== PE 20:3_20:4 ==

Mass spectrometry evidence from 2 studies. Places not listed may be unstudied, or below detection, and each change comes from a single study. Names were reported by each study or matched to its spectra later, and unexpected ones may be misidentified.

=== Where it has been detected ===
- basal ganglia (Mus musculus) [1 study]
- cerebellum (Mus musculus) [1 study]
- cerebral cortex (Mus musculus) [1 study]
- hippocampus (Mus musculus) [1 study]
- hypothalamus (Mus musculus) [1 study]
- medulla (Mus musculus) [1 study]
- midbrain (Mus musculus) [1 study]
- olfactory bulb (Mus musculus) [1 study]
- pons (Mus musculus) [1 study]
- thalamus (Mus musculus) [1 study]
- heart (Mus musculus) [1 study]